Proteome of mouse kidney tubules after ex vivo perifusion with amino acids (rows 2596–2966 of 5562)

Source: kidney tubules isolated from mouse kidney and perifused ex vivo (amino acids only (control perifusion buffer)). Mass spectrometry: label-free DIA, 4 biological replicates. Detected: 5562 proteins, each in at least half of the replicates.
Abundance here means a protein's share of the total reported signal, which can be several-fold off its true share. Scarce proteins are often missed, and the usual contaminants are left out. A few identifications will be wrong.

m-AAA protease-interacting protein 1, mitochondrial (Maip1) [Q8BHE8]: 23 ppm; Agrin (Agrn) [A2ASQ1]: 23 ppm; Protein FAM3A (Fam3a) [Q9D8T0]: 23 ppm; Guanine nucleotide-binding protein-like 1 (Gnl1) [P36916]: 23 ppm; Glycerophosphocholine cholinephosphodiesterase ENPP6 (Enpp6) [Q8BGN3]: 23 ppm; Cell surface hyaluronidase (Cemip2) [Q5FWI3]: 23 ppm; Transmembrane protein 87A (Tmem87a) [Q8BXN9]: 23 ppm; Protein FAM162A (Fam162a) [Q9D6U8]: 23 ppm; Methyltransferase like 27 (Mettl27) [Q8BGM4]: 23 ppm.
Mannose-6-phosphate isomerase (Mpi) [Q924M7]: 23 ppm; Serine/arginine-rich splicing factor 9 (Srsf9) [Q9D0B0]: 23 ppm; Transmembrane emp24 domain-containing protein 5 (Tmed5) [Q9CXE7]: 23 ppm; Leukocyte elastase inhibitor (Serpinb9) [O08797]: 23 ppm; ADP-ribose glycohydrolase MACROD1 (Macrod1) [Q922B1]: 22 ppm; DNA topoisomerase 2-beta (Top2b) [Q64511]: 22 ppm; Splicing factor 3A subunit 3 (Sf3a3) [Q9D554]: 22 ppm; Arginyl-tRNA--protein transferase 1 (Ate1) [Q9Z2A5]: 22 ppm; Anamorsin (Ciapin1) [Q8WTY4]: 22 ppm.
OX-2 membrane glycoprotein (Cd200) [O54901]: 22 ppm; COMM domain-containing protein 7 (Commd7) [Q8BG94]: 22 ppm; Elongation factor-like GTPase 1 (Efl1) [Q8C0D5]: 22 ppm; Trafficking protein particle complex subunit 9 (Trappc9) [Q3U0M1]: 22 ppm; Ubiquilin-1 (Ubqln1) [Q8R317]: 22 ppm; Protein phosphatase 1 regulatory subunit 1A (Ppp1r1a) [Q9ERT9]: 22 ppm; Nicotinate-nucleotide pyrophosphorylase [carboxylating] (Qprt) [Q91X91]: 22 ppm; Kinectin (Ktn1) [Q61595]: 22 ppm; Protein sel-1 homolog 1 (Sel1l) [Q9Z2G6]: 22 ppm.
Small integral membrane protein 12 (Smim12) [Q78RX3]: 22 ppm; Heterogeneous nuclear ribonucleoprotein H (Hnrnph1) [O35737]: 22 ppm; Glycogen phosphorylase, liver form (Pygl) [Q9ET01]: 22 ppm; MAGUK p55 subfamily member 7 (Mpp7) [Q8BVD5]: 22 ppm; UbiA prenyltransferase domain-containing protein 1 (Ubiad1) [Q9DC60]: 22 ppm; Alpha-1,3/1,6-mannosyltransferase ALG2 (Alg2) [Q9DBE8]: 22 ppm; Succinate dehydrogenase assembly factor 1, mitochondrial (Sdhaf1) [Q3U276]: 22 ppm; 6-pyruvoyl tetrahydrobiopterin synthase (Pts) [Q9R1Z7]: 22 ppm; Prostaglandin-H2 D-isomerase (Ptgds) [O09114]: 22 ppm.
Adenosine 5'-monophosphoramidase HINT3 (Hint3) [Q9CPS6]: 22 ppm; N-terminal kinase-like protein (Scyl1) [Q9EQC5]: 22 ppm; DnaJ homolog subfamily C member 28 (Dnajc28) [Q8VCE1]: 22 ppm; Sorting nexin-18 (Snx18) [Q91ZR2]: 22 ppm; Vesicle-associated membrane protein 7 (Vamp7) [P70280]: 22 ppm; DNA-directed RNA polymerase II subunit RPB1 (Polr2a) [P08775]: 22 ppm; Dynein light chain roadblock-type 1 (Dynlrb1) [P62627]: 22 ppm; Protein arginine N-methyltransferase 5 (Prmt5) [Q8CIG8]: 22 ppm; Ubiquitin-conjugating enzyme E2 E3 (Ube2e3) [P52483]: 22 ppm.
Ras-related protein Rab-34 (Rab34) [Q64008]: 22 ppm; Plakophilin-2 (Pkp2) [Q9CQ73]: 22 ppm; 5'-AMP-activated protein kinase catalytic subunit alpha-2 (Prkaa2) [Q8BRK8]: 22 ppm; Tubulin-specific chaperone cofactor E-like protein (Tbcel) [Q8C5W3]: 22 ppm; Endoplasmic reticulum metallopeptidase 1 (Ermp1) [Q3UVK0]: 22 ppm; Cytochrome c oxidase assembly factor 4 homolog, mitochondrial (COA4) [Q8BT51]: 22 ppm; Dolichol-phosphate mannosyltransferase subunit 1 (Dpm1) [O70152]: 22 ppm; Receptor-type tyrosine-protein phosphatase alpha (Ptpra) [P18052]: 22 ppm; Ubiquitin-protein ligase E3C (Ube3c) [Q80U95]: 22 ppm.
Adenylosuccinate lyase (Adsl) [P54822]: 22 ppm; Beta-actin-like protein 2 (Actbl2) [Q8BFZ3]: 22 ppm; 5-hydroxymethyl-dUMP N-hydrolase (Dnph1) [Q80VJ3]: 22 ppm; Death-inducer obliterator 1 (Dido1) [Q8C9B9]: 22 ppm; Probable thioesterase PNKD (Pnkd) [Q69ZP3]: 22 ppm; Pericentriolar material 1 protein (Pcm1) [Q9R0L6]: 22 ppm; Plakophilin-3 (Pkp3) [Q9QY23]: 22 ppm; ATP-binding cassette sub-family C member 4 (Abcc4) [E9Q236]: 22 ppm; Arfaptin-1 (Arfip1) [G5E8V9]: 22 ppm.
Trafficking protein particle complex 8 (Trappc8) [A0A286YCX6]: 22 ppm; Store-operated calcium entry-associated regulatory factor (Saraf) [Q8R3Q0]: 22 ppm; Biotinidase (Btd) [Q8CIF4]: 22 ppm; Iron-sulfur cluster transfer protein NUBPL (Nubpl) [Q9CWD8]: 22 ppm; NADPH oxidase 4 (Nox4) [Q9JHI8]: 22 ppm; Mitotic spindle assembly checkpoint protein MAD1 (Mad1l1) [Q9WTX8]: 22 ppm; Macrophage migration inhibitory factor (Mif) [P34884]: 22 ppm; TRIO and F-actin-binding protein (Triobp) [Q99KW3]: 21 ppm; Autophagy-related protein 16-1 (Atg16l1) [Q8C0J2]: 21 ppm.
UDP-glucuronosyltransferase (Ugt2b34) [Q8K154]: 21 ppm; Inactive phospholipase C-like protein 1 (Plcl1) [Q3USB7]: 21 ppm; Splicing regulator ARVCF (Arvcf) [P98203]: 21 ppm; Angio-associated migratory protein (Aamp) [Q3TJ22]: 21 ppm; Glycogen debranching enzyme (Agl) [F8VPN4]: 21 ppm; Long-chain fatty acid transport protein 4 (Slc27a4) [Q91VE0]: 21 ppm; Perilipin-3 (Plin3) [Q9DBG5]: 21 ppm; Ketimine reductase mu-crystallin (Crym) [O54983]: 21 ppm; Transcription intermediary factor 1-beta (Trim28) [Q62318]: 21 ppm.
Pre-mRNA-processing factor 6 (Prpf6) [Q91YR7]: 21 ppm; Retinitis pigmentosa 1-like 1 protein (Rp1l1) [Q8CGM2]: 21 ppm; Tissue alpha-L-fucosidase (Fuca1) [Q99LJ1]: 21 ppm; Peptidyl-prolyl cis-trans isomerase NIMA-interacting 4 (Pin4) [Q9CWW6]: 21 ppm; Nuclear pore complex protein Nup214 (Nup214) [Q80U93]: 21 ppm; Sodium/potassium-transporting ATPase subunit beta-3 (Atp1b3) [P97370]: 21 ppm; Spartin (Spart) [Q8R1X6]: 21 ppm; Ferroptosis suppressor protein 1 (Aifm2) [Q8BUE4]: 21 ppm; ATP-sensitive inward rectifier potassium channel 15 (Kcnj15) [O88932]: 21 ppm.
Ectonucleotide pyrophosphatase/phosphodiesterase family member 1 (Enpp1) [P06802]: 21 ppm; Endophilin-B1 (Sh3glb1) [Q9JK48]: 21 ppm; Glutamyl-tRNA(Gln) amidotransferase subunit A, mitochondrial (Qrsl1) [Q9CZN8]: 21 ppm; B box and SPRY domain-containing protein (Bspry) [Q80YW5]: 21 ppm; Calmodulin-regulated spectrin-associated protein 3 (Camsap3) [Q80VC9]: 21 ppm; Peroxisome assembly protein 12 (Pex12) [Q8VC48]: 21 ppm; Retinoblastoma-binding protein 5 (Rbbp5) [Q8BX09]: 21 ppm; RNA-binding protein 10 (Rbm10) [Q99KG3]: 21 ppm; Unconventional myosin-VIIa (Myo7a) [P97479]: 21 ppm.
Ribonuclease H2 subunit C (Rnaseh2c) [Q9CQ18]: 21 ppm; Putative helicase MOV-10 (Mov10) [P23249]: 21 ppm; Collagen alpha-1(IV) chain (Col4a1) [P02463]: 21 ppm; AP-2 complex subunit sigma (Ap2s1) [P62743]: 21 ppm; Double-stranded RNA-binding protein Staufen homolog 1 (Stau1) [Q9Z108]: 21 ppm; Peptidyl-prolyl cis-trans isomerase FKBP9 (Fkbp9) [Q9Z247]: 21 ppm; Coenzyme Q-binding protein COQ10 homolog B, mitochondrial (Coq10b) [Q3THF9]: 21 ppm; Coiled-coil domain-containing protein 6 (Ccdc6) [D3YZP9]: 21 ppm; Large ribosomal subunit protein mL44 (Mrpl44) [Q9CY73]: 21 ppm.
Prefoldin subunit 3 (Vbp1) [P61759]: 21 ppm; Ubiquitin carboxyl-terminal hydrolase 15 (Usp15) [Q8R5H1]: 21 ppm; Cyclic AMP-dependent transcription factor ATF-1 (Atf1) [P81269]: 21 ppm; WD repeat and FYVE domain-containing protein 3 (Wdfy3) [Q6VNB8]: 21 ppm; Tetratricopeptide repeat protein 7B (Ttc7b) [E9Q6P5]: 21 ppm; Exocyst complex component 1 (Exoc1) [Q8R3S6]: 21 ppm; Dual E2 ubiquitin-conjugating enzyme/E3 ubiquitin-protein ligase BIRC6 (Birc6) [O88738]: 21 ppm; Nuclear pore complex protein Nup85 (Nup85) [Q8R480]: 21 ppm; Bcl-2 homologous antagonist/killer (Bak1) [O08734]: 21 ppm.
Protein rogdi homolog (Rogdi) [Q3TDK6]: 21 ppm; Ankyrin repeat and SOCS box protein 9 (Asb9) [Q91ZT8]: 21 ppm; BAG family molecular chaperone regulator 2 (Bag2) [Q91YN9]: 21 ppm; oxoglutarate dehydrogenase (succinyl-transferring) (Ogdhl) [B2RXT3]: 21 ppm; Ras-related protein Rab-32 (Rab32) [Q9CZE3]: 21 ppm; Palmitoyl-protein thioesterase 1 (Ppt1) [O88531]: 21 ppm; Vinexin (Sorbs3) [Q9R1Z8]: 21 ppm; Epsin-1 (Epn1) [Q80VP1]: 21 ppm; Pleckstrin homology domain-containing family G member 5 (Plekhg5) [Q66T02]: 21 ppm.
Ketosamine-3-kinase (Fn3krp) [Q8K274]: 21 ppm; Intercellular adhesion molecule 2 (Icam2) [P35330]: 21 ppm; DCC-interacting protein 13-beta (Appl2) [Q8K3G9]: 20 ppm; CAP-Gly domain-containing linker protein 1 (Clip1) [Q922J3]: 20 ppm; Thioredoxin reductase-like selenoprotein T (Selenot) [P62342]: 20 ppm; Eukaryotic translation initiation factor 5 (Eif5) [P59325]: 20 ppm; E3 ubiquitin-protein ligase MARCHF5 (Marchf5) [Q3KNM2]: 20 ppm; Peroxisomal membrane protein PMP34 (Slc25a17) [O70579]: 20 ppm; Unconventional myosin-Ie (Myo1e) [E9Q634]: 20 ppm.
Peptidyl-prolyl cis-trans isomerase-like 1 (Ppil1) [Q9D0W5]: 20 ppm; Phosphoribosyl pyrophosphate synthase-associated protein 1 (Prpsap1) [Q9D0M1]: 20 ppm; Glycogen [starch] synthase, muscle (Gys1) [Q9Z1E4]: 20 ppm; Mitochondrial import inner membrane translocase subunit Tim10 B (Timm10b) [Q9WV96]: 20 ppm; Formin-like protein 1 (Fmnl1) [Q9JL26]: 20 ppm; Rabankyrin-5 (Ankfy1) [Q810B6]: 20 ppm; Sphingomyelin phosphodiesterase 4 (Smpd4) [Q6ZPR5]: 20 ppm; Thyroid receptor-interacting protein 6 (Trip6) [Q9Z1Y4]: 20 ppm; DnaJ homolog subfamily C member 5 (Dnajc5) [P60904]: 20 ppm.
Syntaxin-8 (Stx8) [O88983]: 20 ppm; ADP-ribosylation factor GTPase-activating protein 3 (Arfgap3) [Q9D8S3]: 20 ppm; Gamma-aminobutyric acid receptor-associated protein-like 1 (Gabarapl1) [Q8R3R8]: 20 ppm; Adenine phosphoribosyltransferase (Aprt) [P08030]: 20 ppm; Testin (Tes) [P47226]: 20 ppm; StAR-related lipid transfer protein 7, mitochondrial (Stard7) [Q8R1R3]: 20 ppm; SNW domain-containing protein 1 (Snw1) [Q9CSN1]: 20 ppm; Crooked neck-like protein 1 (Crnkl1) [P63154]: 20 ppm; Alanyl-tRNA editing protein Aarsd1 (Aarsd1) [Q3THG9]: 20 ppm.
Solute carrier family 4 (anion exchanger), member 1, adaptor protein (Slc4a1ap) [E9PX68]: 20 ppm; Platelet-activating factor acetylhydrolase IB subunit alpha1 (Pafah1b3) [Q61205]: 20 ppm; Arf-GAP with SH3 domain, ANK repeat and PH domain-containing protein 2 (Asap2) [Q7SIG6]: 20 ppm; Small integral membrane protein 20 (Smim20) [D3Z7Q2]: 20 ppm; Myoferlin (Myof) [Q69ZN7]: 20 ppm; Tubulin-specific chaperone D (Tbcd) [Q8BYA0]: 20 ppm; Heat shock 70 kDa protein 12B (Hspa12b) [Q9CZJ2]: 20 ppm; Sorbin and SH3 domain-containing protein 1 (Sorbs1) [Q62417]: 20 ppm; Large ribosomal subunit protein mL62 (Mrpl58) [Q8R035]: 20 ppm.
Podocin (Nphs2) [Q91X05]: 20 ppm; Transcriptional repressor protein YY1 (Yy1) [Q00899]: 20 ppm; 5-taurinomethyluridine-[tRNA] synthase subunit GTPB3, mitochondrial (Gtpbp3) [Q923K4]: 20 ppm; Coxsackievirus and adenovirus receptor homolog (Cxadr) [P97792]: 20 ppm; Splicing factor 1 (Sf1) [Q64213]: 20 ppm; Nuclear pore complex protein Nup153 (Nup153) [E9Q3G8]: 20 ppm; Brefeldin A-inhibited guanine nucleotide-exchange protein 2 (Arfgef2) [A2A5R2]: 20 ppm; Glycogen phosphorylase, muscle form (Pygm) [Q9WUB3]: 20 ppm; MAP kinase-activated protein kinase 2 (Mapkapk2) [P49138]: 20 ppm.
Ubiquinol-cytochrome c reductase complex assembly factor 5 (Uqcc5) [Q8C1Q6]: 20 ppm; Protein disulfide isomerase Creld1 (Creld1) [Q91XD7]: 20 ppm; EARP and GARP complex-interacting protein 1 (Eipr1) [Q8K0G5]: 20 ppm; Uveal autoantigen with coiled-coil domains and ankyrin repeats (Uaca) [Q8CGB3]: 20 ppm; Lysosomal Pro-X carboxypeptidase (Prcp) [Q7TMR0]: 20 ppm; Pleckstrin homology domain containing, family A member 5 (Plekha5) [E9Q6H8]: 20 ppm; Cyclin-G-associated kinase (Gak) [Q99KY4]: 20 ppm; Ribosyldihydronicotinamide dehydrogenase [quinone] (Nqo2) [Q9JI75]: 20 ppm; Heat shock 70 kDa protein 13 (Hspa13) [Q8BM72]: 20 ppm.
Rho GTPase-activating protein 18 (Arhgap18) [Q8K0Q5]: 20 ppm; ER membrane protein complex subunit 5 (Mmgt1) [Q8K273]: 20 ppm; PDZ domain-containing protein GIPC1 (Gipc1) [Q9Z0G0]: 20 ppm; Secernin-3 (Scrn3) [Q3TMH2]: 20 ppm; Putative phospholipase B-like 2 (Plbd2) [Q3TCN2]: 20 ppm; GTPase IMAP family member 4 (Gimap4) [Q99JY3]: 20 ppm; Arf-GAP domain and FG repeat-containing protein 2 (Agfg2) [Q80WC7]: 20 ppm; Calcyclin-binding protein (Cacybp) [Q9CXW3]: 20 ppm; Hsp90 co-chaperone Cdc37 (Cdc37) [Q61081]: 20 ppm.
Serine/arginine-rich splicing factor 6 (Srsf6) [Q3TWW8]: 20 ppm; Ribosome biogenesis regulatory protein homolog (Rrs1) [Q9CYH6]: 20 ppm; Sodium/glucose cotransporter 4 (Slc5a9) [Q8VDT1]: 20 ppm; Lipoyl synthase, mitochondrial (Lias) [Q99M04]: 19 ppm; Huntingtin (Htt) [P42859]: 19 ppm; Coiled-coil domain-containing protein 124 (Ccdc124) [Q9D8X2]: 19 ppm; Melanoma-associated antigen D1 (Maged1) [Q9QYH6]: 19 ppm; Membrane-associated guanylate kinase, WW and PDZ domain-containing protein 2 (Magi2) [Q9WVQ1]: 19 ppm; Vesicle transport protein SEC20 (Bnip1) [Q6QD59]: 19 ppm.
Syntaxin-3 (Stx3) [Q64704]: 19 ppm; B-cell CLL/lymphoma 7 protein family member B (Bcl7b) [Q921K9]: 19 ppm; Clusterin (Clu) [Q06890]: 19 ppm; Rho guanine nucleotide exchange factor 2 (Arhgef2) [Q60875]: 19 ppm; WD repeat-containing protein 7 (Wdr7) [Q920I9]: 19 ppm; Pentatricopeptide repeat-containing protein 2, mitochondrial (Ptcd2) [Q8R3K3]: 19 ppm; Sodium- and chloride-dependent creatine transporter 1 (Slc6a8) [Q8VBW1]: 19 ppm; GTPase KRas (Kras) [P32883]: 19 ppm; Dystrophin (Dmd) [P11531]: 19 ppm.
14 kDa phosphohistidine phosphatase (Phpt1) [Q9DAK9]: 19 ppm; Interferon regulatory factor 3 (Irf3) [P70671]: 19 ppm; Tudor domain-containing protein 3 (Tdrd3) [Q91W18]: 19 ppm; 4-hydroxyphenylpyruvate dioxygenase (Hpd) [P49429]: 19 ppm; Cytosolic purine 5'-nucleotidase (Nt5c2) [Q3V1L4]: 19 ppm; RNA helicase (Ddx23) [D3Z0M9]: 19 ppm; Cytochrome P450 2A5 (Cyp2a5) [P20852]: 19 ppm; H/ACA ribonucleoprotein complex subunit DKC1 (Dkc1) [Q9ESX5]: 19 ppm; Serine/threonine-protein phosphatase CPPED1 (Cpped1) [Q8BFS6]: 19 ppm.
Sodium/hydrogen exchanger 1 (Slc9a1) [Q61165]: 19 ppm; BolA-like protein 3 (Bola3) [Q8CEI1]: 19 ppm; Ferric-chelate reductase 1 (FRRS1) [Q8K385]: 19 ppm; Thioredoxin reductase 3 (Txnrd3) [Q99MD6]: 19 ppm; Ubiquitin carboxyl-terminal hydrolase MINDY-2 (Mindy2) [Q6PDI6]: 19 ppm; Phytanoyl-CoA dioxygenase domain-containing protein 1 (Phyhd1) [Q9DB26]: 19 ppm; Mitochondrial import receptor subunit TOM34 (Tomm34) [Q9CYG7]: 19 ppm; Golgin subfamily A member 5 (Golga5) [Q9QYE6]: 19 ppm; Neuronal membrane glycoprotein M6-a (Gpm6a) [P35802]: 19 ppm.
Protein SPT2 homolog (Spty2d1) [Q68FG3]: 19 ppm; RNA-binding protein FXR1 (Fxr1) [Q61584]: 19 ppm; Kynurenine--oxoglutarate transaminase 1 (Kyat1) [Q8BTY1]: 19 ppm; Glypican-4 (Gpc4) [P51655]: 19 ppm; Transmembrane 9 superfamily member 1 (Tm9sf1) [Q9DBU0]: 19 ppm; Proteasomal ubiquitin receptor ADRM1 (Adrm1) [Q9JKV1]: 19 ppm; Engulfment and cell motility protein 3 (Elmo3) [Q8BYZ7]: 19 ppm; Large ribosomal subunit protein bL27m (Mrpl27) [Q99N92]: 19 ppm; Phosphatidylinositide phosphatase SAC2 (Inpp5f) [Q8CDA1]: 19 ppm.
7-dehydrocholesterol reductase (Dhcr7) [O88455]: 19 ppm; Exocyst complex component 4 (Exoc4) [O35382]: 19 ppm; Protein ELYS (Ahctf1) [Q8CJF7]: 19 ppm; Solute carrier family 25 member 34 (Slc25a34) [A2ADF7]: 19 ppm; Long-chain-fatty-acid--CoA ligase 4 (Acsl4) [Q9QUJ7]: 19 ppm; Dendrin (Ddn) [Q80TS7]: 19 ppm; Emerin (Emd) [O08579]: 19 ppm; Eukaryotic translation initiation factor 1 (Eif1) [P48024]: 19 ppm; TBC1 domain family member 1 (Tbc1d1) [Q60949]: 19 ppm.
Large ribosomal subunit protein eL43 (Rpl37a) [P61514]: 19 ppm; Proliferating cell nuclear antigen (Pcna) [P17918]: 19 ppm; Pantothenate kinase 2, mitochondrial (Pank2) [Q7M753]: 19 ppm; U6 snRNA-associated Sm-like protein LSm3 (Lsm3) [P62311]: 19 ppm; AP-3 complex subunit mu-1 (Ap3m1) [Q9JKC8]: 19 ppm; Tyrosine-protein kinase CSK (Csk) [P41241]: 19 ppm; Cleavage stimulation factor subunit 3 (Cstf3) [Q99LI7]: 19 ppm; Caspase-8 (Casp8) [O89110]: 19 ppm; Acylphosphatase-1 (Acyp1) [P56376]: 19 ppm.
Trafficking protein particle complex subunit 2-like protein (Trappc2l) [Q9JME7]: 19 ppm; Aldo-keto reductase family 1 member B7 (Akr1b7) [P21300]: 19 ppm; Cytochrome c oxidase assembly protein COX16 homolog, mitochondrial (Cox16) [Q9CR63]: 19 ppm; Transmembrane protein 43 (Tmem43) [Q9DBS1]: 19 ppm; PDZ and LIM domain protein 2 (Pdlim2) [Q8R1G6]: 19 ppm; Estradiol 17-beta-dehydrogenase 2 (Hsd17b2) [P51658]: 19 ppm; Leucine zipper putative tumor suppressor 3 (Lzts3) [A2AHG0]: 18 ppm; WASH complex subunit 3 (Washc3) [Q9CR27]: 18 ppm; Serine protease hepsin (Hpn) [O35453]: 18 ppm.
Tetratricopeptide repeat protein 39C (Ttc39c) [Q8VE09]: 18 ppm; Rap1 GTPase-GDP dissociation stimulator 1 (Rap1gds1) [E9Q912]: 18 ppm; Ubiquitin carboxyl-terminal hydrolase 5 (Usp5) [P56399]: 18 ppm; Titin (Ttn) [A2ASS6]: 18 ppm; mRNA cap guanine-N(7) methyltransferase (Rnmt) [Q9D0L8]: 18 ppm; Serine/threonine-protein kinase PAK 2 (Pak2) [Q8CIN4]: 18 ppm; Alpha-endosulfine (Ensa) [P60840]: 18 ppm; Interferon-inducible double-stranded RNA-dependent protein kinase activator A (Prkra) [Q9WTX2]: 18 ppm; 14-3-3 protein sigma (Sfn) [O70456]: 18 ppm.
Casein kinase I isoform gamma-3 (Csnk1g3) [Q8C4X2]: 18 ppm; ATP-dependent RNA helicase DDX42 (Ddx42) [Q810A7]: 18 ppm; Cytochrome b-245 light chain (Cyba) [Q61462]: 18 ppm; Importin-5 (Ipo5) [Q8BKC5]: 18 ppm; Beta-arrestin-1 (Arrb1) [Q8BWG8]: 18 ppm; Uncharacterized protein C15orf61 homolog (Q0VG49): 18 ppm; Centrin-2 (Cetn2) [Q9R1K9]: 18 ppm; Serpin B6 (Serpinb6) [Q60854]: 18 ppm; Putative peptidyl-tRNA hydrolase PTRHD1 (Ptrhd1) [D3Z4S3]: 18 ppm.
1-phosphatidylinositol 4,5-bisphosphate phosphodiesterase beta-1 (Plcb1) [Q9Z1B3]: 18 ppm; 11-beta-hydroxysteroid dehydrogenase 1 (Hsd11b1) [P50172]: 18 ppm; Fibroblast growth factor 1 (Fgf1) [P61148]: 18 ppm; CTP synthase 1 (Ctps1) [P70698]: 18 ppm; U4/U6 small nuclear ribonucleoprotein Prp4 (Prpf4) [Q9DAW6]: 18 ppm; Serine/threonine-protein phosphatase 2A activator (Ptpa) [P58389]: 18 ppm; Bone marrow stromal antigen 2 (Bst2) [Q8R2Q8]: 18 ppm; Golgin B1 (Golgb1) [E9PVZ8]: 18 ppm; c-Myc-binding protein (Mycbp) [Q9EQS3]: 18 ppm.
BRCA1-associated protein (Brap) [Q99MP8]: 18 ppm; Laminin subunit alpha-4 (Lama4) [P97927]: 18 ppm; Multiple coagulation factor deficiency protein 2 homolog (Mcfd2) [Q8K5B2]: 18 ppm; RNA-binding protein with serine-rich domain 1 (Rnps1) [Q99M28]: 18 ppm; Ribosomal protein S6 kinase alpha-3 (Rps6ka3) [P18654]: 18 ppm; Pendrin (Slc26a4) [Q9R155]: 18 ppm; Phospholipid phosphatase 1 (Plpp1) [Q61469]: 18 ppm; Autotaxin (Enpp2) [Q9R1E6]: 18 ppm; Serine/threonine-protein kinase A-Raf (Araf) [P04627]: 18 ppm.
TSC22 domain family protein 1 (Tsc22d1) [P62500]: 18 ppm; Arf-GAP with dual PH domain-containing protein 2 (Adap2) [Q8R2V5]: 18 ppm; COMM domain-containing protein 3 (Commd3) [Q63829]: 18 ppm; Prominin-2 (Prom2) [Q3UUY6]: 18 ppm; Acireductone dioxygenase (Adi1) [Q99JT9]: 18 ppm; Ubiquitin carboxyl-terminal hydrolase 24 (Usp24) [B1AY13]: 18 ppm; Protein Hook homolog 1 (Hook1) [Q8BIL5]: 18 ppm; E3 ubiquitin-protein ligase RNF185 (Rnf185) [Q91YT2]: 18 ppm; Ran-binding protein 3 (Ranbp3) [Q9CT10]: 18 ppm.
Mitochondrial thiamine pyrophosphate carrier (Slc25a19) [Q9DAM5]: 18 ppm; Utrophin (Utrn) [E9Q6R7]: 18 ppm; Poly [ADP-ribose] polymerase 1 (Parp1) [P11103]: 18 ppm; Structural maintenance of chromosomes protein 3 (Smc3) [Q9CW03]: 18 ppm; DNA-directed RNA polymerase II subunit RPB2 (Polr2b) [Q8CFI7]: 18 ppm; TraB domain-containing protein (Trabd) [Q99JY4]: 18 ppm; GTP-binding protein Rheb (Rheb) [Q921J2]: 18 ppm; Uromodulin (Umod) [Q91X17]: 18 ppm; Stathmin (Stmn1) [P54227]: 18 ppm.
Unconventional myosin-XIX (Myo19) [Q5SV80]: 18 ppm; Copper-transporting ATPase 1 (Atp7a) [Q64430]: 17 ppm; Folliculin (Flcn) [Q8QZS3]: 17 ppm; Tensin-2 (Tns2) [Q8CGB6]: 17 ppm; Probable proline--tRNA ligase, mitochondrial (Pars2) [Q8CFI5]: 17 ppm; Arpin (Arpin) [Q9D0A3]: 17 ppm; Pre-mRNA-splicing factor CWC22 homolog (Cwc22) [Q8C5N3]: 17 ppm; Hydroxyproline dehydrogenase (Prodh2) [Q8VCZ9]: 17 ppm; Transmembrane protein 120A (Tmem120a) [Q8C1E7]: 17 ppm.
Transmembrane protein 143 (Tmem143) [Q8VD26]: 17 ppm; Poly(rC)-binding protein 1 (Pcbp1) [P60335]: 17 ppm; Serum paraoxonase/lactonase 3 (Pon3) [Q62087]: 17 ppm; WW domain-binding protein 11 (Wbp11) [Q923D5]: 17 ppm; NHS actin remodeling regulator (Nhs) [B9EJX2]: 17 ppm; Dynactin subunit 4 (Dctn4) [Q8CBY8]: 17 ppm; Claudin domain-containing protein 1 (Cldnd1) [Q9CQX5]: 17 ppm; GDP-fucose protein O-fucosyltransferase 2 (Pofut2) [Q8VHI3]: 17 ppm; Nuclear factor 1 C-type (Nfic) [P70255]: 17 ppm.
Geranylgeranyl transferase type-2 subunit alpha (Rabggta) [Q9JHK4]: 17 ppm; WW domain-binding protein 2 (Wbp2) [P97765]: 17 ppm; Protein O-GlcNAcase (Oga) [Q9EQQ9]: 17 ppm; Bcl2-associated agonist of cell death (Bad) [Q61337]: 17 ppm; LLGL scribble cell polarity complex component 2 (Llgl2) [Q3TJ91]: 17 ppm; TOM1-like protein 2 (Tom1l2) [Q5SRX1]: 17 ppm; Hemopexin (Hpx) [Q91X72]: 17 ppm; Clarin-3 (Clrn3) [Q8BHH8]: 17 ppm; ATP-binding cassette sub-family F member 3 (Abcf3) [Q8K268]: 17 ppm.
Serine/threonine-protein phosphatase 6 regulatory subunit 1 (Ppp6r1) [Q7TSI3]: 17 ppm; Ceramide synthase 6 (Cers6) [Q8C172]: 17 ppm; Vitamin K-dependent gamma-carboxylase (Ggcx) [Q9QYC7]: 17 ppm; Calponin-2 (Cnn2) [Q08093]: 17 ppm; Microtubule-associated protein 1 light chain 3 beta (Map1lc3b) [Q9CQV6]: 17 ppm; Extended synaptotagmin-1 (Esyt1) [Q3U7R1]: 17 ppm; Cytochrome P450 2S1 (Cyp2s1) [Q9DBX6]: 17 ppm; Nuclear pore complex protein Nup155 (Nup155) [Q99P88]: 17 ppm; La-related protein 4B (Larp4b) [Q6A0A2]: 17 ppm.
Beta-2-glycoprotein 1 (Apoh) [Q01339]: 17 ppm; Protein YIF1A (Yif1a) [Q91XB7]: 17 ppm; Protein FMC1 homolog (Fmc1) [Q9CR13]: 17 ppm; Trafficking protein particle complex subunit 5 (Trappc5) [Q9CQA1]: 17 ppm; FAS-associated death domain protein (Fadd) [Q61160]: 17 ppm; Sodium- and chloride-dependent GABA transporter 2 (Slc6a13) [P31649]: 17 ppm; GPI-anchor transamidase component GPAA1 (Gpaa1) [Q9WTK3]: 17 ppm; 2-oxoglutarate and iron-dependent oxygenase domain-containing protein 3 (Ogfod3) [Q9D136]: 17 ppm; TBC1 domain family member 10B (Tbc1d10b) [Q8BHL3]: 17 ppm.
Protein phosphatase 1 regulatory subunit 7 (Ppp1r7) [Q3UM45]: 17 ppm; Synapse-associated protein 1 (Syap1) [Q9D5V6]: 17 ppm; Large ribosomal subunit protein uL23m (Mrpl23) [O35972]: 17 ppm; Glycerophosphodiester phosphodiesterase 1 (Gde1) [Q9JL56]: 17 ppm; Beta-ureidopropionase (Upb1) [Q8VC97]: 17 ppm; Ribose-phosphate pyrophosphokinase 2 (Prps2) [Q9CS42]: 17 ppm; Cytochrome P450 20A1 (Cyp20a1) [Q8BKE6]: 17 ppm; rRNA methyltransferase 3, mitochondrial (Mrm3) [Q5ND52]: 17 ppm; Small ribosomal subunit protein uS3m (Mrps24) [Q9CQV5]: 17 ppm.
Translin-associated protein X (Tsnax) [Q9QZE7]: 17 ppm; PC4 and SFRS1-interacting protein (Psip1) [Q99JF8]: 17 ppm.